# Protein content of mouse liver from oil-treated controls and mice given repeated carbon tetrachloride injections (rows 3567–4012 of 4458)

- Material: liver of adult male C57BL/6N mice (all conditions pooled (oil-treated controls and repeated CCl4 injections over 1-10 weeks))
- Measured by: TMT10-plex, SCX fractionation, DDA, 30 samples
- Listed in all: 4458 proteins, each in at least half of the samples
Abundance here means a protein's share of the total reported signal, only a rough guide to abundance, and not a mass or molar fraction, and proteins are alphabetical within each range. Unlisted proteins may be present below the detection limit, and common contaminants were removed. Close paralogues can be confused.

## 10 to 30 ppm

| gene name | name |
| --- | --- |
| Aak1 | AP2-associated protein kinase 1 |
| Aasdhppt | L-aminoadipate-semialdehyde dehydrogenase-phosphopantetheinyl transferase |
| Abcb6 | ATP-binding cassette sub-family B member 6 |
| Abhd3 | Phospholipase ABHD3 |
| Acot4 | Peroxisomal succinyl-coenzyme A thioesterase |
| Acot7 | Cytosolic acyl coenzyme A thioester hydrolase |
| Aftph | Aftiphilin |
| Akap12 | A-kinase anchor protein 12 |
| Akr1c18 | Aldo-keto reductase family 1 member C18 |
| Aldh18a1 | Delta-1-pyrroline-5-carboxylate synthase |
| Ap3s1 | AP-3 complex subunit sigma-1 |
| Apbb1ip | Amyloid beta A4 precursor protein-binding family B member 1-interacting protein |
| Apcs | Serum amyloid P-component |
| Appl2 | DCC-interacting protein 13-beta |
| Arhgap18 | Rho GTPase-activating protein 18 |
| Arhgap35 | Rho GTPase-activating protein 35 |
| Arhgef10l | Rho guanine nucleotide exchange factor 10-like protein |
| Arhgef16 | Rho guanine nucleotide exchange factor 16 |
| Arid1a | AT-rich interactive domain-containing protein 1A |
| Arih2 | E3 ubiquitin-protein ligase ARIH2 |
| Arsa | Arylsulfatase A |
| Arvcf | Splicing regulator ARVCF |
| Ascc1 | Activating signal cointegrator 1 complex subunit 1 |
| Atg16l1 | Autophagy-related protein 16-1 |
| Atg2a | Autophagy-related protein 2 homolog A |
| Atg5 | Autophagy protein 5 |
| Atp12a | Potassium-transporting ATPase alpha chain 2 |
| Atp9b | Probable phospholipid-transporting ATPase IIB |
| Atraid | All-trans retinoic acid-induced differentiation factor |
| B4galnt1 | Beta-1,4 N-acetylgalactosaminyltransferase 1 |
| B4galt1 | Beta-1,4-galactosyltransferase 1 |
| Baiap2l1 | BAR/IMD domain-containing adapter protein 2-like 1 |
| Bcap29 | B-cell receptor-associated protein 29 |
| Bcl2l1 | Bcl-2-like protein 1 |
| Bco2 | Carotenoid-cleaving dioxygenase, mitochondrial |
| Bcs1l | Mitochondrial chaperone BCS1 |
| Bhmt2 | S-methylmethionine--homocysteine S-methyltransferase BHMT2 |
| Bola3 | BolA-like protein 3 |
| Bpnt2 | Golgi-resident adenosine 3',5'-bisphosphate 3'-phosphatase |
| Brd3 | Bromodomain-containing protein 3 |
| Bsdc1 | BSD domain-containing protein 1 |
| C1rl | Complement C1r subcomponent-like protein |
| Cars2 | Probable cysteine--tRNA ligase, mitochondrial |
| Casp9 | Caspase-9 |
| Ccdc43 | Coiled-coil domain-containing protein 43 |
| Ccdc50 | Coiled-coil domain-containing protein 50 |
| Ccdc97 | Coiled-coil domain-containing protein 97 |
| Cdh13 | Cadherin-13 |
| Cdipt | CDP-diacylglycerol--inositol 3-phosphatidyltransferase |
| Cdk11b | Cyclin-dependent kinase 11B |
| Cdk18/Cdk16/Cdk17 | Cyclin-dependent kinase 18 |
| Cdk5 | Cyclin-dependent kinase 5 |
| Cdk7/Dclk3 | Cyclin-dependent kinase 7 |
| Cela3b | Chymotrypsin-like elastase family member 3B |
| Cfdp1 | Craniofacial development protein 1 |
| Cfp | Properdin |
| Chac2 | Putative glutathione-specific gamma-glutamylcyclotransferase 2 |
| Cherp | Calcium homeostasis endoplasmic reticulum protein |
| Chmp7 | Charged multivesicular body protein 7 |
| Ciao2b | Cytosolic iron-sulfur assembly component 2B |
| Clec3b | Tetranectin |
| Clec4g | C-type lectin domain family 4 member G |
| Clptm1l | Lipid scramblase CLPTM1L |
| Cmtm6 | CKLF-like MARVEL transmembrane domain-containing protein 6 |
| Cnn1 | Calponin-1 |
| Cnot2 | CCR4-NOT transcription complex subunit 2 |
| Cnpy4 | Protein canopy homolog 4 |
| Cog4 | Conserved oligomeric Golgi complex subunit 4 |
| Cog6 | Conserved oligomeric Golgi complex subunit 6 |
| Colec10 | Collectin-10 |
| Commd6 | COMM domain-containing protein 6 |
| Cops7b | COP9 signalosome complex subunit 7b |
| Coq5 | 2-methoxy-6-polyprenyl-1,4-benzoquinol methylase, mitochondrial |
| Cox15 | Heme A synthase COX15 |
| Cox7a1 | Cytochrome c oxidase subunit 7A1, mitochondrial |
| Cpn1 | Carboxypeptidase N catalytic chain |
| Cpne2 | Copine-2 |
| Cpsf2 | Cleavage and polyadenylation specificity factor subunit 2 |
| Cpsf3 | Cleavage and polyadenylation specificity factor subunit 3 |
| Cpsf4 | Cleavage and polyadenylation specificity factor subunit 4 |
| Creg1 | Protein CREG1 |
| Crym | Ketimine reductase mu-crystallin |
| Cst3 | Cystatin-C |
| Cstf3 | Cleavage stimulation factor subunit 3 |
| Ctdsp1 | Carboxy-terminal domain RNA polymerase II polypeptide A small phosphatase 1 |
| Ctr9 | RNA polymerase-associated protein CTR9 homolog |
| Ctu2 | Cytoplasmic tRNA 2-thiolation protein 2 |
| Cybb | NADPH oxidase 2 |
| Cybc1 | Cytochrome b-245 chaperone 1 |
| Cyp11a1 | Cholesterol side-chain cleavage enzyme, mitochondrial |
| Cyp2b10 | Cytochrome P450 2B10 |
| Dars2 | Aspartate--tRNA ligase, mitochondrial |
| Dcaf7 | DDB1- and CUL4-associated factor 7 |
| Ddhd2 | Triacylglycerol hydrolase DDHD2 |
| Ddx27 | Probable ATP-dependent RNA helicase DDX27 |
| Dennd4c | DENN domain-containing protein 4C |
| Derl1 | Derlin-1 |
| Dguok | Deoxyguanosine kinase, mitochondrial |
| Dhrs13 | Dehydrogenase/reductase SDR family member 13 |
| Diablo | Diablo IAP-binding mitochondrial protein |
| Diaph2 | Protein diaphanous homolog 2 |
| Dipk2a | Divergent protein kinase domain 2A |
| Dlgap4 | Disks large-associated protein 4 |
| Dnajc5 | DnaJ homolog subfamily C member 5 |
| Dock4 | Dedicator of cytokinesis protein 4 |
| Dock7 | Dedicator of cytokinesis protein 7 |
| Dpep1 | Dipeptidase 1 |
| Dpm3 | Dolichol-phosphate mannosyltransferase subunit 3 |
| Dpp8 | Dipeptidyl peptidase 8 |
| Dpy19l1 | Protein C-mannosyl-transferase DPY19L1 |
| Dtnb | Dystrobrevin beta |
| Dynlrb1 | Dynein light chain roadblock-type 1 |
| Efr3a | Protein EFR3 homolog A |
| Eif4e2 | Eukaryotic translation initiation factor 4E type 2 |
| Elmo1 | Engulfment and cell motility protein 1 |
| Elovl1 | Very long chain fatty acid elongase 1 |
| Emd | Emerin |
| Enoph1 | Enolase-phosphatase E1 |
| Entpd1 | Ectonucleoside triphosphate diphosphohydrolase 1 |
| Eny2 | Transcription and mRNA export factor ENY2 |
| Errfi1 | ERBB receptor feedback inhibitor 1 |
| Evl | Ena/VASP-like protein |
| Exoc3 | Exocyst complex component 3 |
| Exosc1 | Exosome complex component CSL4 |
| Exosc2 | Exosome complex component RRP4 |
| Exosc5 | Exosome complex component RRP46 |
| Exosc6 | Exosome complex component MTR3 |
| Exosc8 | Exosome complex component RRP43 |
| F11 | Coagulation factor XI |
| Fam3c | Protein FAM3C |
| Fbxo3 | F-box only protein 3 |
| Fbxo4 | F-box only protein 4 |
| Fmnl3 | Formin-like protein 3 |
| Fmo2 | Dimethylaniline monooxygenase [N-oxide-forming] 2 |
| Fmr1 | Fragile X messenger ribonucleoprotein 1 |
| Fn3krp | Ketosamine-3-kinase |
| Fnbp1 | Formin-binding protein 1 |
| Fndc3b | Fibronectin type III domain-containing protein 3B |
| Fpgs | Folylpolyglutamate synthase, mitochondrial |
| Fto | Alpha-ketoglutarate-dependent dioxygenase FTO |
| Gatad2b | Transcriptional repressor p66-beta |
| Gatb | Glutamyl-tRNA(Gln) amidotransferase subunit B, mitochondrial |
| Gid8 | Glucose-induced degradation protein 8 homolog |
| Gipc1 | PDZ domain-containing protein GIPC1 |
| Glce | D-glucuronyl C5-epimerase |
| Gls | Glutaminase kidney isoform, mitochondrial |
| Gng5 | Guanine nucleotide-binding protein G(I)/G(S)/G(O) subunit gamma-5 |
| Gnl3 | Guanine nucleotide-binding protein-like 3 |
| Gnpat | Dihydroxyacetone phosphate acyltransferase |
| Gosr1 | Golgi SNAP receptor complex member 1 |
| Gpc4/Gpc6 | Glypican-4 |
| Gtf2f2 | General transcription factor IIF subunit 2 |
| Guf1 | Translation factor Guf1, mitochondrial |
| Hdac6 | Protein deacetylase HDAC6 |
| Hfe | Hereditary hemochromatosis protein homolog |
| Hmgcr | 3-hydroxy-3-methylglutaryl-coenzyme A reductase |
| Hook2 | Protein Hook homolog 2 |
| Hsd3b1 | 3 beta-hydroxysteroid dehydrogenase/Delta 5-->4-isomerase type 1 |
| Hspa12a | Heat shock 70 kDa protein 12A |
| Igfbp7 | Insulin-like growth factor-binding protein 7 |
| Ik | Protein Red |
| Imp3 | U3 small nucleolar ribonucleoprotein protein IMP3 |
| Inpp5b | Type II inositol 1,4,5-trisphosphate 5-phosphatase |
| Ints3 | Integrator complex subunit 3 |
| Irgq | Immunity-related GTPase family Q protein |
| Isca1 | Iron-sulfur cluster assembly 1 homolog, mitochondrial |
| Isg15 | Ubiquitin-like protein ISG15 |
| Itga2b | Integrin alpha-IIb |
| Itgam | Integrin alpha-M |
| Itgav | Integrin alpha-V |
| Itprid2 | Protein ITPRID2 |
| Jchain | Immunoglobulin J chain |
| Jpt2 | Jupiter microtubule associated homolog 2 |
| Kras | GTPase KRas |
| Lemd3 | Inner nuclear membrane protein Man1 |
| Limd1 | LIM domain-containing protein 1 |
| Lin7a | Protein lin-7 homolog A |
| Llgl2 | LLGL scribble cell polarity complex component 2 |
| Lmbrd2 | G-protein coupled receptor-associated protein LMBRD2 |
| Lmcd1 | LIM and cysteine-rich domains protein 1 |
| Lnpep | Leucyl-cystinyl aminopeptidase |
| Lnpk | Endoplasmic reticulum junction formation protein lunapark |
| Lpin1 | Phosphatidate phosphatase LPIN1 |
| Lpin2 | Phosphatidate phosphatase LPIN2 |
| Lpl | Lipoprotein lipase |
| Lrrc57 | Leucine-rich repeat-containing protein 57 |
| Lsm7 | U6 snRNA-associated Sm-like protein LSm7 |
| Lsp1 | Lymphocyte-specific protein 1 |
| Ltv1 | Protein LTV1 homolog |
| Lyrm4 | LYR motif-containing protein 4 |
| Lzic | Protein LZIC |
| Lztfl1 | Leucine zipper transcription factor-like protein 1 |
| Man1a2 | Mannosyl-oligosaccharide 1,2-alpha-mannosidase IB |
| Map4k5 | Mitogen-activated protein kinase kinase kinase kinase 5 |
| Map7 | Ensconsin |
| Map7d1 | MAP7 domain-containing protein 1 |
| Mapk9 | Mitogen-activated protein kinase 9 |
| Mapre2 | Microtubule-associated protein RP/EB family member 2 |
| Mbd3 | Methyl-CpG-binding domain protein 3 |
| Mcmbp | Mini-chromosome maintenance complex-binding protein |
| Mettl13 | eEF1A lysine and N-terminal methyltransferase |
| Mfap1b/Mfap1a | Microfibrillar-associated protein 1B |
| Mff | Mitochondrial fission factor |
| Mfsd1 | Lysosomal dipeptide transporter MFSD1 |
| Mgmt | Methylated-DNA--protein-cysteine methyltransferase |
| Mif4gd | MIF4G domain-containing protein |
| Mindy3 | Ubiquitin carboxyl-terminal hydrolase MINDY-3 |
| Mios | GATOR2 complex protein MIOS |
| Mlkl | Mixed lineage kinase domain-like protein |
| Mlx | Max-like protein X |
| Morf4l2 | Mortality factor 4-like protein 2 |
| Mpo | Myeloperoxidase |
| Mpv17 | Mitochondrial inner membrane protein Mpv17 |
| Mrc2 | C-type mannose receptor 2 |
| Mrpl10 | Large ribosomal subunit protein uL10m |
| Mrpl15 | Large ribosomal subunit protein uL15m |
| Mrpl2 | Large ribosomal subunit protein uL2m |
| Mrpl20 | Large ribosomal subunit protein bL20m |
| Mrpl43 | Large ribosomal subunit protein mL43 |
| Mrpl50 | Large ribosomal subunit protein mL50 |
| Mrps21 | Small ribosomal subunit protein bS21m |
| Mrps28 | Small ribosomal subunit protein bS1m |
| Msh2 | DNA mismatch repair protein Msh2 |
| Msr1 | Macrophage scavenger receptor types I and II |
| Mtcl3 | Microtubule cross-linking factor 3 |
| Mtfr1 | Mitochondrial fission regulator 1 |
| Mtnd4 | NADH-ubiquinone oxidoreductase chain 4 |
| Mtpap | Poly(A) RNA polymerase, mitochondrial |
| Mustn1 | Musculoskeletal embryonic nuclear protein 1 |
| Mvb12a | Multivesicular body subunit 12A |
| Naaa | N-acylethanolamine-hydrolyzing acid amidase |
| Nat8 | N-acetyltransferase 8 |
| Ndrg3 | Protein NDRG3 |
| Ndufaf7 | Protein arginine methyltransferase NDUFAF7, mitochondrial |
| Nectin2 | Nectin-2 |
| Nelfa | Negative elongation factor A |
| Nelfb | Negative elongation factor B |
| Nfia | Nuclear factor 1 A-type |
| Nfyb | Nuclear transcription factor Y subunit beta |
| Nifk | MKI67 FHA domain-interacting nucleolar phosphoprotein |
| Nmnat1 | Nicotinamide/nicotinic acid mononucleotide adenylyltransferase 1 |
| Nmrk1 | Nicotinamide riboside kinase 1 |
| Nptn | Neuroplastin |
| Nt5c3b | 7-methylguanosine phosphate-specific 5'-nucleotidase |
| Nubp2 | Cytosolic Fe-S cluster assembly factor NUBP2 |
| Nudt21 | Cleavage and polyadenylation specificity factor subunit 5 |
| Nufip2 | FMR1-interacting protein NUFIP2 |
| Nup107 | Nuclear pore complex protein Nup107 |
| Nup85 | Nuclear pore complex protein Nup85 |
| Nup88 | Nuclear pore complex protein Nup88 |
| Nvl | Nuclear valosin-containing protein-like |
| Oas1a | 2'-5'-oligoadenylate synthase 1A |
| Optn | Optineurin |
| Osbpl11 | Oxysterol-binding protein-related protein 11 |
| Oxa1l | Mitochondrial inner membrane protein OXA1L |
| P01647 | Ig kappa chain V-V region HP 124E1 |
| P01843 | Ig lambda-1 chain C region |
| Pacs1 | Phosphofurin acidic cluster sorting protein 1 |
| Paf1 | RNA polymerase II-associated factor 1 homolog |
| Pak1ip1 | p21-activated protein kinase-interacting protein 1 |
| Pam16 | Mitochondrial import inner membrane translocase subunit TIM16 |
| Pcm1 | Pericentriolar material 1 protein |
| Pdcd10 | Programmed cell death protein 10 |
| Pdcd11 | Protein RRP5 homolog |
| Pde2a | cGMP-dependent 3',5'-cyclic phosphodiesterase |
| Pdlim3 | PDZ and LIM domain protein 3 |
| Pea15 | Astrocytic phosphoprotein PEA-15 |
| Pex10 | Peroxisome biogenesis factor 10 |
| Pfn2 | Profilin-2 |
| Phka2 | Phosphorylase b kinase regulatory subunit alpha, liver isoform |
| Pi4ka | Phosphatidylinositol 4-kinase alpha |
| Pid1 | PTB-containing, cubilin and LRP1-interacting protein |
| Pigu | GPI-anchor transamidase component PIGU |
| Pip4p2 | Type 2 phosphatidylinositol 4,5-bisphosphate 4-phosphatase |
| Pithd1 | PITH domain-containing protein 1 |
| Plcd1 | 1-phosphatidylinositol 4,5-bisphosphate phosphodiesterase delta-1 |
| Plek | Pleckstrin |
| Plin5 | Perilipin-5 |
| Plod3 | Multifunctional procollagen lysine hydroxylase and glycosyltransferase LH3 |
| Plpp1 | Phospholipid phosphatase 1 |
| Plpp3 | Phospholipid phosphatase 3 |
| Plrg1 | Pleiotropic regulator 1 |
| Plvap | Plasmalemma vesicle-associated protein |
| Pnpla6 | Patatin-like phospholipase domain-containing protein 6 |
| Pola2 | DNA polymerase alpha subunit B |
| Poldip3 | Polymerase delta-interacting protein 3 |
| Polr2d | DNA-directed RNA polymerase II subunit RPB4 |
| Ppfia3 | Liprin-alpha-3 |
| Ppih | Peptidyl-prolyl cis-trans isomerase H |
| Ppil2 | RING-type E3 ubiquitin-protein ligase PPIL2 |
| Ppm1k | Protein phosphatase Mn(2+)-dependent 1K |
| Ppp1cc | Serine/threonine-protein phosphatase PP1-gamma catalytic subunit |
| Ppp1r14a | Protein phosphatase 1 regulatory subunit 14A |
| Ppp1r8 | Nuclear inhibitor of protein phosphatase 1 |
| Ppp2cb | Serine/threonine-protein phosphatase 2A catalytic subunit beta isoform |
| Pqbp1 | Polyglutamine-binding protein 1 |
| Prc1 | Protein regulator of cytokinesis 1 |
| Prg2 | Bone marrow proteoglycan |
| Prkd3 | Serine/threonine-protein kinase D3 |
| Prnp | Major prion protein |
| Prox1 | Prospero homeobox protein 1 |
| Prpf3 | U4/U6 small nuclear ribonucleoprotein Prp3 |
| Psmb9 | Proteasome subunit beta type-9 |
| Ptgis | Prostacyclin synthase |
| Ptp4a1/Ptp4a2 | Protein tyrosine phosphatase type IVA 1 |
| Ptpmt1 | Phosphatidylglycerophosphatase and protein-tyrosine phosphatase 1 |
| Ptpn12 | Tyrosine-protein phosphatase non-receptor type 12 |
| Pxmp4 | Peroxisomal membrane protein 4 |
| Q91Z58 | Uncharacterized protein C6orf132 homolog |
| Q9D937 | Uncharacterized protein C11orf98 homolog |
| Rab17 | Ras-related protein Rab-17 |
| Rab23 | Ras-related protein Rab-23 |
| Rab3d | Ras-related protein Rab-3D |
| Rab3ip | Rab-3A-interacting protein |
| Rab4b | Ras-related protein Rab-4B |
| Rabgap1 | Rab GTPase-activating protein 1 |
| Rabl3 | Rab-like protein 3 |
| Rac2 | Ras-related C3 botulinum toxin substrate 2 |
| Rad50 | DNA repair protein RAD50 |
| Ralb | Ras-related protein Ral-B |
| Ranbp9 | Ran-binding protein 9 |
| Rapgef4 | Rap guanine nucleotide exchange factor 4 |
| Rbm42 | RNA-binding protein 42 |
| Rbmx | RNA-binding motif protein, X chromosome |
| Rbpms2 | RNA-binding protein with multiple splicing 2 |
| Rbx1 | E3 ubiquitin-protein ligase RBX1 |
| Rdh10 | Retinol dehydrogenase 10 |
| Rdh13 | Retinol dehydrogenase 13 |
| Relch | RAB11-binding protein RELCH |
| Reps1 | RalBP1-associated Eps domain-containing protein 1 |
| Retreg2 | Reticulophagy regulator 2 |
| Rex1bd | Required for excision 1-B domain-containing protein |
| Rfc3 | Replication factor C subunit 3 |
| Rnf185 | E3 ubiquitin-protein ligase RNF185 |
| Rpa2 | Replication protein A 32 kDa subunit |
| Rpap3 | RNA polymerase II-associated protein 3 |
| Rprd2 | Regulation of nuclear pre-mRNA domain-containing protein 2 |
| Rptor | Regulatory-associated protein of mTOR |
| Rrp12 | RRP12-like protein |
| Rrp1b | Ribosomal RNA processing protein 1 homolog B |
| RtcA | RNA 3'-terminal phosphate cyclase |
| Saa1 | Serum amyloid A-1 protein |
| Saa4 | Serum amyloid A-4 protein |
| Safb2 | Scaffold attachment factor B2 |
| Sc5d | Lathosterol oxidase |
| Scamp2 | Secretory carrier-associated membrane protein 2 |
| Scfd2 | Sec1 family domain-containing protein 2 |
| Sdf2 | Stromal cell-derived factor 2 |
| Selenow | Selenoprotein W |
| Serpinb8 | Serpin B8 |
| Sh3bgr | SH3 domain-binding glutamic acid-rich protein |
| Shc1 | SHC-transforming protein 1 |
| Shoc2 | Leucine-rich repeat protein SHOC-2 |
| Sigirr | Single Ig IL-1-related receptor |
| Skt | Sickle tail protein |
| Slc16a7 | Monocarboxylate transporter 2 |
| Slc20a2 | Sodium-dependent phosphate transporter 2 |
| Slc22a27/Slc22a19 | Solute carrier family 22 member 27 |
| Slc23a1 | Solute carrier family 23 member 1 |
| Slc25a24 | Mitochondrial adenyl nucleotide antiporter SLC25A24 |
| Slc30a1 | Proton-coupled zinc antiporter SLC30A1 |
| Smad4 | Mothers against decapentaplegic homolog 4 |
| Smarcd2 | SWI/SNF-related matrix-associated actin-dependent regulator of chromatin subfamily D member 2 |
| Smc2 | Structural maintenance of chromosomes protein 2 |
| Smpd4 | Sphingomyelin phosphodiesterase 4 |
| Sms | Spermine synthase |
| Smyd1 | Histone-lysine N-methyltransferase Smyd1 |
| Smyd5 | Protein-lysine N-trimethyltransferase SMYD5 |
| Snap29 | Synaptosomal-associated protein 29 |
| Snrpa1 | U2 small nuclear ribonucleoprotein A' |
| Snrpf | Small nuclear ribonucleoprotein F |
| Sntb2 | Beta-2-syntrophin |
| Snupn | Snurportin-1 |
| Sod3 | Extracellular superoxide dismutase [Cu-Zn] |
| Sowahc | Ankyrin repeat domain-containing protein SOWAHC |
| Spryd7 | SPRY domain-containing protein 7 |
| Srbd1 | S1 RNA-binding domain-containing protein 1 |
| Srek1 | Splicing regulatory glutamine/lysine-rich protein 1 |
| St6gal1 | Beta-galactoside alpha-2,6-sialyltransferase 1 |
| Stard13 | StAR-related lipid transfer protein 13 |
| Stard4 | StAR-related lipid transfer protein 4 |
| Stard7 | StAR-related lipid transfer protein 7, mitochondrial |
| Stk4 | Serine/threonine-protein kinase 4 |
| Stx8 | Syntaxin-8 |
| Syk | Tyrosine-protein kinase SYK |
| Synpo2 | Synaptopodin-2 |
| Tars3 | Threonine--tRNA ligase 2, cytoplasmic |
| Tbc1d24 | TBC1 domain family member 24 |
| Tbc1d5 | TBC1 domain family member 5 |
| Tbc1d9b | TBC1 domain family member 9B |
| Tbce | Tubulin-specific chaperone E |
| Tbck | TBC domain-containing protein kinase-like protein |
| Tcea3 | Transcription elongation factor A protein 3 |
| Tcf25 | Ribosome quality control complex subunit TCF25 |
| Tgoln1/Tgoln2 | Trans-Golgi network integral membrane protein 1 |
| Timm10 | Mitochondrial import inner membrane translocase subunit Tim10 |
| Timm22 | Mitochondrial import inner membrane translocase subunit Tim22 |
| Tmem106b | Transmembrane protein 106B |
| Tmx3 | Protein disulfide-isomerase TMX3 |
| Toe1 | Target of EGR1 protein 1 |
| Top2a | DNA topoisomerase 2-alpha |
| Tp53rkb | EKC/KEOPS complex subunit Tp53rkb |
| Tprg1l | Tumor protein p63-regulated gene 1-like protein |
| Tra2a | Transformer-2 protein homolog alpha |
| Trafd1 | TRAF-type zinc finger domain-containing protein 1 |
| Trappc11 | Trafficking protein particle complex subunit 11 |
| Trappc2l | Trafficking protein particle complex subunit 2-like protein |
| Trappc4 | Trafficking protein particle complex subunit 4 |
| Trim21 | E3 ubiquitin-protein ligase TRIM21 |
| Trmt1l | tRNA (guanine(27)-N(2))-dimethyltransferase |
| Tsc22d3/Tsc22d4/Tsc22d1 | TSC22 domain family protein 3 |
| Tspan4 | Tetraspanin-4 |
| Ttc32 | Tetratricopeptide repeat protein 32 |
| Ttpal | Alpha-tocopherol transfer protein-like |
| Tuba8 | Tubulin alpha-8 chain |
| Ubac1 | Ubiquitin-associated domain-containing protein 1 |
| Ube2g1 | Ubiquitin-conjugating enzyme E2 G1 |
| Ube2j2 | Ubiquitin-conjugating enzyme E2 J2 |
| Ube2l6 | Ubiquitin/ISG15-conjugating enzyme E2 L6 |
| Ube2v1 | Ubiquitin-conjugating enzyme E2 variant 1 |
| Ubp1 | Upstream-binding protein 1 |
| Ubr1 | E3 ubiquitin-protein ligase UBR1 |
| Ubr3 | E3 ubiquitin-protein ligase UBR3 |
| Ubr5 | E3 ubiquitin-protein ligase UBR5 |
| Ubxn8 | UBX domain-containing protein 8 |
| Unc119b | Protein unc-119 homolog B |
| Usp16 | Ubiquitin carboxyl-terminal hydrolase 16 |
| Vars2 | Valine--tRNA ligase, mitochondrial |
| Vps37a | Vacuolar protein sorting-associated protein 37A |
| Vps4a | Vacuolar protein sorting-associated protein 4A |
| Vps52 | Vacuolar protein sorting-associated protein 52 homolog |
| Vrk2 | Serine/threonine-protein kinase VRK2 |
| Washc3 | WASH complex subunit 3 |
| Wdr3 | WD repeat-containing protein 3 |
| Wdr43 | WD repeat-containing protein 43 |
| Wdr77 | Methylosome protein WDR77 |
| Wdr82 | WD repeat-containing protein 82 |
| Wnk1 | Serine/threonine-protein kinase WNK1 |
| Xab2 | Pre-mRNA-splicing factor SYF1 |
| Yipf3 | Protein YIPF3 |
| Ythdf2 | YTH domain-containing family protein 2 |
| Zbtb7a | Zinc finger and BTB domain-containing protein 7A |
| Zdhhc5 | Palmitoyltransferase ZDHHC5 |
| Znf330 | Zinc finger protein 330 |
| Znf638 | Zinc finger protein 638 |
| Znrd2 | Protein ZNRD2 |